**Methyl bestatin competition of CQ83 photoaffinity labelling in human HEK293T cell lysate**

Methyl bestatin is a derivative of bestatin, a natural-product inhibitor of metalloaminopeptidases. Soluble lysate from human HEK293T cells was pretreated with an excess of methyl bestatin before the photoreactive alkyne probe CQ83 was added and crosslinked with UV light. It was compared with lysate given the probe alone. Crosslinked proteins were biotinylated by click chemistry and captured on streptavidin, so a protein whose capture drops with the competitor is likely a direct binding target of methyl bestatin.

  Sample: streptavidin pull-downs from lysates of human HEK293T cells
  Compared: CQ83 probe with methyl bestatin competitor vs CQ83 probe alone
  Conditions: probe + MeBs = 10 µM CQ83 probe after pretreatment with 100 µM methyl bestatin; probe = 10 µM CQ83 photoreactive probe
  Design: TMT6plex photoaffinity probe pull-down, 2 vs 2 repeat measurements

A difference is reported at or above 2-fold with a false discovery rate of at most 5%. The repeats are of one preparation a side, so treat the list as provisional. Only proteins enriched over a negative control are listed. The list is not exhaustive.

Of 284 proteins compared, none was higher and 1 lower in “probe + MeBs” than in “probe”.

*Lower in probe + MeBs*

| Symbol | Name | Factor | Same direction in | q |
| --- | --- | --- | --- | --- |
| LTA4H | Leukotriene A-4 hydrolase | 4-fold | 2/2 | 0.0001 |

The probe labelling of leukotriene A-4 hydrolase fell about 4-fold with the competitor. This bifunctional enzyme has epoxide hydrolase and aminopeptidase activities, and bestatin inhibits its aminopeptidase activity. The competition was carried out in lysate, not in intact cells. The two replicates per condition are technical repeats, not independent biological samples.